## EXOC3 – exocyst complex component 3, Equus caballus

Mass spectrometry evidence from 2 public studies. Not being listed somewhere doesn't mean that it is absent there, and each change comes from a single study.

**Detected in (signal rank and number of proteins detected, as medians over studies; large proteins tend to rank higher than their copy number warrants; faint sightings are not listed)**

  deep digital flexor tendon  no. 1700 of 3900 (1 study)
  common digital extensor tendon  no. 1800 of 3800 (1 study)
  superficial digital flexor tendon  no. 2200 of 4600 (1 study)
  right atrium  no. 2400 of 4800 (1 study)
  left ventricle  no. 2600 of 4500 (1 study)
  right ventricle  no. 2600 of 4600 (1 study)
  left atrium  no. 2700 of 4500 (1 study)